Protein content of the nuclear fraction of lactate-treated human HCT116 colon carcinoma cells (rows 1–266 of 2663)

Nuclei were isolated with a commercial nuclear extraction kit from HCT116 colon carcinoma cells. The cells had been grown with 25 mM sodium lactate for 48 hours to boost protein lactylation, a lysine modification derived from lactate. The unenriched nuclear protein was analysed by label-free mass spectrometry.

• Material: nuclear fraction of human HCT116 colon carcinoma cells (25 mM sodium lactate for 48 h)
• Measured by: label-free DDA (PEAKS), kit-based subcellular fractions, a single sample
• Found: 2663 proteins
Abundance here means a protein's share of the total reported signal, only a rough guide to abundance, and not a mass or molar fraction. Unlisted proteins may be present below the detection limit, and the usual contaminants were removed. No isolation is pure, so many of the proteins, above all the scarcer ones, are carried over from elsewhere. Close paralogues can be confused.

rank,gene,description,abundance (%),usual_location
1,H4C1,Histone H4,13,nucleus and chromosome
2,LMNA,Prelamin-A/C,3.6,nucleus and nucleoplasm
3,HNRNPA2B1,Heterogeneous nuclear ribonucleoproteins A2/B1,2.4,nucleus and nucleoplasm
4,HNRNPU,Heterogeneous nuclear ribonucleoprotein U,2,nucleus and chromosome
5,HNRNPC,Heterogeneous nuclear ribonucleoproteins C1/C2,1.9,nucleus
6,NPM1,Nucleophosmin,1.5,nucleus and nucleolus
7,H2BC12L,Histone H2B type F-S,1.4,nucleus and chromosome
8,HNRNPL,Heterogeneous nuclear ribonucleoprotein L,1.2,nucleus and nucleoplasm
9,HNRNPK,Heterogeneous nuclear ribonucleoprotein K,1.1,cytoplasm and nucleus
10,H3C1,Histone H3.1,1.1,nucleus and chromosome
11,DHX9,ATP-dependent RNA helicase A,1,nucleus and nucleoplasm
12,HNRNPA3,Heterogeneous nuclear ribonucleoprotein A3,0.96,nucleus
13,HMGA1,High mobility group protein HMG-I/HMG-Y,0.94,nucleus and chromosome
14,ILF3,Interleukin enhancer-binding factor 3,0.91,nucleus and nucleolus
15,H3C15,Histone H3.2,0.89,nucleus and chromosome
16,PTBP1,Polypyrimidine tract-binding protein 1,0.89,nucleus
17,PRKDC,DNA-dependent protein kinase catalytic subunit,0.88,nucleus and nucleolus
18,ANXA2,Annexin A2,0.86,secreted and extracellular space
19,KRT8,"Keratin, type II cytoskeletal 8",0.85,cytoplasm and nucleus
20,LMNB1,Lamin-B1,0.77,nucleus
21,MATR3,Matrin-3,0.76,nucleus
22,SFPQ,"Splicing factor, proline- and glutamine-rich",0.72,nucleus and cytoplasm
23,TOP1,DNA topoisomerase 1,0.7,nucleus and nucleolus
24,PLEC,Plectin,0.7,cytoplasm and cytoskeleton
25,H3-3A,Histone H3.3,0.62,nucleus and chromosome
26,PRPF8,Pre-mRNA-processing-splicing factor 8,0.61,nucleus
27,NCL,Nucleolin,0.59,nucleus and nucleolus
28,HNRNPM,Heterogeneous nuclear ribonucleoprotein M,0.58,nucleus and nucleolus
29,KRT19,"Keratin, type I cytoskeletal 19",0.58,
30,PARP1,Poly [ADP-ribose] polymerase 1,0.57,chromosome and nucleus
31,NONO,Non-POU domain-containing octamer-binding protein,0.57,nucleus and nucleolus
32,LMNB2,Lamin-B2,0.53,nucleus
33,H2AZ1,Histone H2A.Z,0.5,nucleus and chromosome
34,SRSF1,Serine/arginine-rich splicing factor 1,0.47,cytoplasm and nucleus
35,XRCC6,X-ray repair cross-complementing protein 6,0.47,nucleus and chromosome
36,ILF2,Interleukin enhancer-binding factor 2,0.46,nucleus and nucleolus
37,XRCC5,X-ray repair cross-complementing protein 5,0.46,nucleus and nucleolus
38,SNRNP200,U5 small nuclear ribonucleoprotein 200 kDa helicase,0.45,nucleus
39,SUPT16H,FACT complex subunit SPT16,0.45,nucleus and chromosome
40,HNRNPR,Heterogeneous nuclear ribonucleoprotein R,0.44,nucleus and microsome
41,SF3B1,Splicing factor 3B subunit 1,0.43,nucleus
42,HNRNPD,Heterogeneous nuclear ribonucleoprotein D0,0.41,nucleus and cytoplasm
43,SYNCRIP,Heterogeneous nuclear ribonucleoprotein Q,0.4,cytoplasm and microsome
44,DDX5,Probable ATP-dependent RNA helicase DDX5,0.4,nucleus and nucleolus
45,H3-7,Histone H3-7,0.39,nucleus and chromosome
46,MACROH2A1,Core histone macro-H2A.1,0.38,nucleus and chromosome
47,KRT18,"Keratin, type I cytoskeletal 18",0.37,nucleus and cytoplasm
48,NOP56,Nucleolar protein 56,0.36,nucleus and nucleolus
49,SSRP1,FACT complex subunit SSRP1,0.36,nucleus and nucleolus
50,SF3B2,Splicing factor 3B subunit 2,0.34,nucleus
51,RCC1,Regulator of chromosome condensation,0.34,nucleus and chromosome
52,FBL,rRNA 2'-O-methyltransferase fibrillarin,0.34,nucleus and nucleolus
53,EFTUD2,116 kDa U5 small nuclear ribonucleoprotein component,0.34,nucleus
54,SLC25A3,Solute carrier family 25 member 3,0.31,mitochondrion
55,SF3B3,Splicing factor 3B subunit 3,0.31,nucleus
56,EEF1A1,Elongation factor 1-alpha 1,0.31,cytoplasm and nucleus
57,ELAVL1,ELAV-like protein 1,0.3,cytoplasm and nucleus
58,ADAR,Double-stranded RNA-specific adenosine deaminase,0.3,cytoplasm and nucleus
59,RSL1D1,Ribosomal L1 domain-containing protein 1,0.3,nucleus and nucleolus
60,PPIB,Peptidyl-prolyl cis-trans isomerase B,0.3,virion and endoplasmic reticulum
61,PRPF19,Pre-mRNA-processing factor 19,0.29,nucleus and nucleoplasm
62,SNRPD2,Small nuclear ribonucleoprotein Sm D2,0.28,cytoplasm and cytosol
63,SRSF3,Serine/arginine-rich splicing factor 3,0.28,nucleus and cytoplasm
64,ALYREF,THO complex subunit 4,0.27,nucleus and cytoplasm
65,DDX17,Probable ATP-dependent RNA helicase DDX17,0.26,nucleus and nucleolus
66,H1-4,Histone H1.4,0.26,nucleus and chromosome
67,NOP58,Nucleolar protein 58,0.26,nucleus and nucleolus
68,DDX21,Nucleolar RNA helicase 2,0.25,nucleus and nucleolus
69,HNRNPA1,Heterogeneous nuclear ribonucleoprotein A1,0.25,nucleus and cytoplasm
70,AFF4,AF4/FMR2 family member 4,0.24,nucleus and chromosome
71,H1-0,Histone H1.0,0.24,nucleus and chromosome
72,EIF4A3,Eukaryotic initiation factor 4A-III,0.24,nucleus and cytoplasm
73,ERH,Enhancer of rudimentary homolog,0.24,nucleus
74,HNRNPUL2,Heterogeneous nuclear ribonucleoprotein U-like protein 2,0.23,nucleus
75,PDCD11,Protein RRP5 homolog,0.23,nucleus and nucleolus
76,HNRNPH1,Heterogeneous nuclear ribonucleoprotein H,0.23,nucleus and nucleoplasm
77,NAT10,RNA cytidine acetyltransferase,0.22,nucleus and nucleolus
78,HP1BP3,Heterochromatin protein 1-binding protein 3,0.22,nucleus and chromosome
79,ATP5F1B,"ATP synthase F(1) complex subunit beta, mitochondrial",0.22,mitochondrion
80,ACIN1,Apoptotic chromatin condensation inducer in the nucleus,0.22,nucleus and nucleoplasm
81,HSPA8,Heat shock cognate 71 kDa protein,0.21,cytoplasm and melanosome
82,MDH2,"Malate dehydrogenase, mitochondrial",0.21,mitochondrion
83,HNRNPH3,Heterogeneous nuclear ribonucleoprotein H3,0.21,nucleus
84,RPL4,Large ribosomal subunit protein uL4,0.2,cytoplasm
85,U2AF2,Splicing factor U2AF 65 kDa subunit,0.2,nucleus
86,DHX15,ATP-dependent RNA helicase DHX15,0.2,nucleus and nucleolus
87,HEATR1,HEAT repeat-containing protein 1,0.19,nucleus and nucleolus
88,HNRNPA0,Heterogeneous nuclear ribonucleoprotein A0,0.19,nucleus
89,SNRNP70,U1 small nuclear ribonucleoprotein 70 kDa,0.18,nucleus and nucleoplasm
90,DDX18,ATP-dependent RNA helicase DDX18,0.18,nucleus and nucleolus
91,SF3A1,Splicing factor 3A subunit 1,0.18,nucleus
92,FUS,RNA-binding protein FUS,0.17,nucleus
93,TAF15,TATA-binding protein-associated factor 2N,0.17,nucleus and cytoplasm
94,ATP5F1A,"ATP synthase F(1) complex subunit alpha, mitochondrial",0.17,mitochondrion and cell membrane
95,TPR,Nucleoprotein TPR,0.17,nucleus and nuclear pore complex
96,H1-2,Histone H1.2,0.16,nucleus and chromosome
97,GAPDH,Glyceraldehyde-3-phosphate dehydrogenase,0.16,cytoplasm and cytosol
98,PHB2,Prohibitin-2,0.16,mitochondrion and cytoplasm
99,SRSF7,Serine/arginine-rich splicing factor 7,0.16,nucleus and cytoplasm
100,FTSJ3,pre-rRNA 2'-O-ribose RNA methyltransferase FTSJ3,0.16,nucleus and nucleolus
101,KHSRP,Far upstream element-binding protein 2,0.16,nucleus and cytoplasm
102,NOP2,28S rRNA (cytosine(4447)-C(5))-methyltransferase,0.16,nucleus and nucleolus
103,ACADVL,"Very long-chain specific acyl-CoA dehydrogenase, mitochondrial",0.15,mitochondrion
104,PABPN1,Polyadenylate-binding protein 2,0.15,nucleus and cytoplasm
105,MYBBP1A,Myb-binding protein 1A,0.15,cytoplasm and nucleus
106,SNRPB,Small nuclear ribonucleoprotein-associated proteins B and B',0.15,cytoplasm and cytosol
107,SNRPN,Small nuclear ribonucleoprotein-associated protein N,0.15,nucleus
108,SNRPD3,Small nuclear ribonucleoprotein Sm D3,0.15,cytoplasm and cytosol
109,FUBP3,Far upstream element-binding protein 3,0.15,nucleus
110,HSPA5,Endoplasmic reticulum chaperone BiP,0.15,endoplasmic reticulum and melanosome
111,SAFB,Scaffold attachment factor B1,0.14,nucleus
112,HNRNPDL,Heterogeneous nuclear ribonucleoprotein D-like,0.14,nucleus and cytoplasm
113,DEK,Protein DEK,0.14,nucleus
114,PSIP1,PC4 and SFRS1-interacting protein,0.14,nucleus
115,BOP1,Ribosome biogenesis protein BOP1,0.14,nucleus and nucleolus
116,CBX3,Chromobox protein homolog 3,0.14,nucleus
117,GTPBP4,GTP-binding protein 4,0.14,nucleus and nucleolus
118,NUP210,Nuclear pore membrane glycoprotein 210,0.14,nucleus and nuclear pore complex
119,PHB1,Prohibitin 1,0.14,mitochondrion and nucleus
120,DKC1,H/ACA ribonucleoprotein complex subunit DKC1,0.14,nucleus and nucleolus
121,SNRPD1,Small nuclear ribonucleoprotein Sm D1,0.14,cytoplasm and cytosol
122,BANF1,Barrier-to-autointegration factor,0.14,nucleus and chromosome
123,RPL3,Large ribosomal subunit protein uL3,0.14,nucleus and nucleolus
124,THRAP3,Thyroid hormone receptor-associated protein 3,0.13,nucleus and nucleoplasm
125,RPL7A,Large ribosomal subunit protein eL8,0.13,cytoplasm
126,PUF60,Poly(U)-binding-splicing factor PUF60,0.13,nucleus
127,LRRC59,Leucine-rich repeat-containing protein 59,0.13,microsome membrane and endoplasmic reticulum
128,TRIM28,Transcription intermediary factor 1-beta,0.13,nucleus
129,RPN1,Dolichyl-diphosphooligosaccharide--protein glycosyltransferase subunit 1,0.13,endoplasmic reticulum and melanosome
130,ACTG1,"Actin, cytoplasmic 2",0.13,cytoplasm and cytoskeleton
131,SRSF9,Serine/arginine-rich splicing factor 9,0.13,nucleus
132,PES1,Pescadillo homolog,0.13,nucleus and nucleolus
133,U2AF1,Splicing factor U2AF 35 kDa subunit,0.13,nucleus
134,HMGA2,High mobility group protein HMGI-C,0.13,nucleus
135,KHDRBS1,"KH domain-containing, RNA-binding, signal transduction-associated protein 1",0.13,nucleus and cytoplasm
136,HNRNPF,Heterogeneous nuclear ribonucleoprotein F,0.13,nucleus and nucleoplasm
137,TBL3,Transducin beta-like protein 3,0.12,nucleus and nucleolus
138,UTP15,U3 small nucleolar RNA-associated protein 15 homolog,0.12,nucleus and nucleolus
139,TRA2B,Transformer-2 protein homolog beta,0.12,nucleus
140,SMARCA5,SWI/SNF-related matrix-associated actin-dependent regulator of chromatin subfamily A member 5,0.12,nucleus and chromosome
141,RBMX,"RNA-binding motif protein, X chromosome",0.12,nucleus
142,WDR36,WD repeat-containing protein 36,0.12,nucleus and nucleolus
143,SHMT2,"Serine hydroxymethyltransferase, mitochondrial",0.12,mitochondrion and cytoplasm
144,BRIX1,Ribosome biogenesis protein BRX1 homolog,0.11,nucleus and nucleolus
145,HNRNPAB,Heterogeneous nuclear ribonucleoprotein A/B,0.11,nucleus and cytoplasm
146,RPL7,Large ribosomal subunit protein uL30,0.11,cytoplasm
147,PRPF6,Pre-mRNA-processing factor 6,0.11,nucleus and nucleoplasm
148,AHNAK,Neuroblast differentiation-associated protein AHNAK,0.11,nucleus
149,RPL6,Large ribosomal subunit protein eL6,0.11,cytoplasm and cytosol
150,SF3A3,Splicing factor 3A subunit 3,0.11,nucleus
151,CLTC,Clathrin heavy chain 1,0.11,cytoplasmic vesicle membrane and membrane
152,WDR3,WD repeat-containing protein 3,0.11,nucleus and nucleolus
153,RPL23,Large ribosomal subunit protein uL14,0.11,cytoplasm
154,WDR43,WD repeat-containing protein 43,0.11,nucleus and nucleolus
155,SNU13,NHP2-like protein 1,0.1,nucleus and nucleolus
156,RAN,GTP-binding nuclear protein Ran,0.1,nucleus and cytoplasm
157,NUP93,Nuclear pore complex protein Nup93,0.1,nucleus and nuclear pore complex
158,NOC3L,Nucleolar complex protein 3 homolog,0.1,nucleus and nucleolus
159,NOC2L,Nucleolar complex protein 2 homolog,0.1,nucleus and nucleoplasm
160,HSD17B4,Peroxisomal multifunctional enzyme type 2,0.1,peroxisome
161,GNL3,Guanine nucleotide-binding protein-like 3,0.1,nucleus and nucleolus
162,RPS4X,"Small ribosomal subunit protein eS4, X isoform",0.1,cytoplasm and nucleus
163,RRS1,Ribosome biogenesis regulatory protein homolog,0.099,nucleus and nucleolus
164,SMU1,WD40 repeat-containing protein SMU1,0.098,cytoplasm and nucleus
165,C1QBP,"Complement component 1 Q subcomponent-binding protein, mitochondrial",0.098,mitochondrion and nucleus
166,SRRM2,Serine/arginine repetitive matrix protein 2,0.098,nucleus
167,BAZ1B,Tyrosine-protein kinase BAZ1B,0.096,nucleus
168,SNRPA,U1 small nuclear ribonucleoprotein A,0.096,nucleus
169,RALY,RNA-binding protein Raly,0.096,nucleus
170,RBM25,RNA-binding protein 25,0.095,nucleus and cytoplasm
171,SLC25A5,ADP/ATP translocase 2,0.094,mitochondrion and membrane
172,BMS1,Ribosome biogenesis protein BMS1 homolog,0.094,nucleus and nucleolus
173,RBM14,RNA-binding protein 14,0.093,nucleus and nucleolus
174,SON,Protein SON,0.093,nucleus
175,RPL18,Large ribosomal subunit protein eL18,0.092,cytoplasm and cytosol
176,PWP2,Periodic tryptophan protein 2 homolog,0.091,nucleus and nucleolus
177,PNN,Pinin,0.091,nucleus and cell junction
178,RPL12,Large ribosomal subunit protein uL11,0.091,cytoplasm
179,BCLAF1,Bcl-2-associated transcription factor 1,0.09,cytoplasm and nucleus
180,DDX3X,ATP-dependent RNA helicase DDX3X,0.089,cell membrane and nucleus
181,HMGB1,High mobility group protein B1,0.088,nucleus and chromosome
182,MYH9,Myosin-9,0.087,cytoplasm and cytoskeleton
183,PRPF40A,Pre-mRNA-processing factor 40 homolog A,0.087,nucleus
184,RPL5,Large ribosomal subunit protein uL18,0.086,cytoplasm and nucleus
185,EIF6,Eukaryotic translation initiation factor 6,0.086,cytoplasm and nucleus
186,SNRNP40,U5 small nuclear ribonucleoprotein 40 kDa protein,0.086,nucleus
187,NUMA1,Nuclear mitotic apparatus protein 1,0.086,nucleus and nucleoplasm
188,EEF2,Elongation factor 2,0.085,cytoplasm and nucleus
189,APEX1,DNA repair nuclease/redox regulator APEX1,0.085,nucleus and nucleolus
190,ITPR3,"Inositol 1,4,5-trisphosphate-gated calcium channel ITPR3",0.084,endoplasmic reticulum and cytoplasmic vesicle
191,DDX47,Probable ATP-dependent RNA helicase DDX47,0.084,nucleus and nucleolus
192,CDC5L,Cell division cycle 5-like protein,0.084,nucleus and cytoplasm
193,CHD4,Chromodomain-helicase-DNA-binding protein 4,0.084,nucleus and cytoplasm
194,RPL10A,Large ribosomal subunit protein uL1,0.084,cytoplasm
195,SNRPA1,U2 small nuclear ribonucleoprotein A',0.083,nucleus
196,RPS8,Small ribosomal subunit protein eS8,0.083,cytoplasm and membrane
197,ANXA1,Annexin A1,0.083,nucleus and cytoplasm
198,SRSF2,Serine/arginine-rich splicing factor 2,0.082,nucleus and nucleoplasm
199,RRP12,RRP12-like protein,0.082,nucleus and nucleolus
200,DDX23,Probable ATP-dependent RNA helicase DDX23,0.082,nucleus and chromosome
201,ACAT1,"Acetyl-CoA acetyltransferase, mitochondrial",0.082,mitochondrion
202,EMD,Emerin,0.082,nucleus
203,PA2G4,Proliferation-associated protein 2G4,0.082,cytoplasm and nucleus
204,EBNA1BP2,Probable rRNA-processing protein EBP2,0.08,nucleus and nucleolus
205,TUFM,"Elongation factor Tu, mitochondrial",0.079,mitochondrion
206,ASPH,Aspartyl/asparaginyl beta-hydroxylase,0.079,endoplasmic reticulum and sarcoplasmic reticulum membrane
207,NUP205,Nuclear pore complex protein Nup205,0.079,nucleus and nuclear pore complex
208,RBM39,RNA-binding protein 39,0.079,nucleus
209,FLNB,Filamin-B,0.079,cytoplasm and cell cortex
210,U2SURP,U2 snRNP-associated SURP motif-containing protein,0.078,nucleus
211,HSPD1,"60 kDa heat shock protein, mitochondrial",0.078,mitochondrion
212,RPL9,Large ribosomal subunit protein uL6,0.077,cytoplasm
213,PELP1,"Proline-, glutamic acid- and leucine-rich protein 1",0.077,nucleus and nucleolus
214,WDR75,WD repeat-containing protein 75,0.076,nucleus and nucleolus
215,RBBP4,Histone-binding protein RBBP4,0.076,nucleus and chromosome
216,NIFK,MKI67 FHA domain-interacting nucleolar phosphoprotein,0.076,nucleus and nucleolus
217,RPL23A,Large ribosomal subunit protein uL23,0.075,cytoplasm and nucleus
218,RPL17,Large ribosomal subunit protein uL22,0.075,cytoplasm
219,EZR,Ezrin,0.075,apical cell membrane and cell projection
220,SNRPC,U1 small nuclear ribonucleoprotein C,0.075,nucleus
221,NUP155,Nuclear pore complex protein Nup155,0.075,nucleus and nuclear pore complex
222,DDX27,Probable ATP-dependent RNA helicase DDX27,0.074,nucleus and nucleolus
223,ACTN4,Alpha-actinin-4,0.074,nucleus and cytoplasm
224,S100A10,Protein S100-A10,0.074,
225,RPN2,Dolichyl-diphosphooligosaccharide--protein glycosyltransferase subunit 2,0.074,endoplasmic reticulum
226,RPS5,Small ribosomal subunit protein uS7,0.073,cytoplasm and nucleus
227,DDX39B,Spliceosome RNA helicase DDX39B,0.073,nucleus and cytoplasm
228,TUBB,Tubulin beta chain,0.073,cytoplasm and cytoskeleton
229,RRP9,U3 small nucleolar RNA-interacting protein 2,0.073,nucleus and nucleolus
230,EIF2S3,Eukaryotic translation initiation factor 2 subunit 3,0.073,cytoplasm and cytosol
231,SNRPE,Small nuclear ribonucleoprotein E,0.073,cytoplasm and cytosol
232,SRSF10,Serine/arginine-rich splicing factor 10,0.073,nucleus and cytoplasm
233,RNPS1,RNA-binding protein with serine-rich domain 1,0.072,nucleus and cytoplasm
234,SRRT,Serrate RNA effector molecule homolog,0.072,nucleus and nucleoplasm
235,HMGN1,Non-histone chromosomal protein HMG-14,0.072,nucleus and cytoplasm
236,MACROH2A2,Core histone macro-H2A.2,0.072,nucleus and chromosome
237,EMG1,Ribosomal RNA small subunit methyltransferase NEP1,0.072,nucleus and nucleolus
238,RBM8A,RNA-binding protein 8A,0.072,nucleus and cytoplasm
239,RPS7,Small ribosomal subunit protein eS7,0.072,cytoplasm and cytoskeleton
240,SMC1A,Structural maintenance of chromosomes protein 1A,0.071,nucleus and chromosome
241,RPL31,Large ribosomal subunit protein eL31,0.071,cytoplasm
242,HSD17B12,Very-long-chain 3-oxoacyl-CoA reductase,0.071,endoplasmic reticulum
243,WDR12,Ribosome biogenesis protein WDR12,0.071,nucleus and nucleolus
244,UHRF1,E3 ubiquitin-protein ligase UHRF1,0.071,nucleus
245,SRRM1,Serine/arginine repetitive matrix protein 1,0.07,nucleus
246,CHERP,Calcium homeostasis endoplasmic reticulum protein,0.07,cytoplasm and perinuclear region
247,PUM3,Pumilio homolog 3,0.07,nucleus and nucleolus
248,FASN,Fatty acid synthase,0.069,cytoplasm and melanosome
249,NDUFS1,"NADH-ubiquinone oxidoreductase 75 kDa subunit, mitochondrial",0.068,mitochondrion
250,CPSF6,Cleavage and polyadenylation specificity factor subunit 6,0.068,nucleus and nucleoplasm
251,RPL13,Large ribosomal subunit protein eL13,0.068,cytoplasm
252,ACTL6A,Actin-like protein 6A,0.068,nucleus
253,USP39,Ubiquitin carboxyl-terminal hydrolase 39,0.067,nucleus
254,RPL27,Large ribosomal subunit protein eL27,0.066,cytoplasm and cytosol
255,ITPRID2,Protein ITPRID2,0.066,cytoplasm
256,ACSL5,Long-chain-fatty-acid--CoA ligase 5,0.066,mitochondrion and endoplasmic reticulum
257,DDX54,ATP-dependent RNA helicase DDX54,0.066,nucleus and nucleolus
258,NHP2,H/ACA ribonucleoprotein complex subunit 2,0.066,nucleus and nucleolus
259,TARDBP,TAR DNA-binding protein 43,0.066,nucleus and cytoplasm
260,RACK1,Small ribosomal subunit protein RACK1,0.066,cell membrane and cytoplasm
261,METAP1,Methionine aminopeptidase 1,0.065,cytoplasm
262,HMGB2,High mobility group protein B2,0.065,nucleus and chromosome
263,GAR1,H/ACA ribonucleoprotein complex subunit 1,0.065,nucleus and nucleolus
264,RPS3A,Small ribosomal subunit protein eS1,0.064,cytoplasm and nucleus
265,GLG1,Golgi apparatus protein 1,0.064,Golgi and cytoplasm
266,SUN1,SUN domain-containing protein 1,0.063,nucleus

Histone H4 is by far the most abundant protein, followed by lamin A/C and a run of hnRNPs, splicing factors, lamin B1 and B2, PARP1 and the FACT complex, as expected for chromatin and nuclear matrix. Keratins 8, 18 and 19 and annexin A2 also rank fairly high, which points to carry-over of cytoskeleton into the nuclear preparation.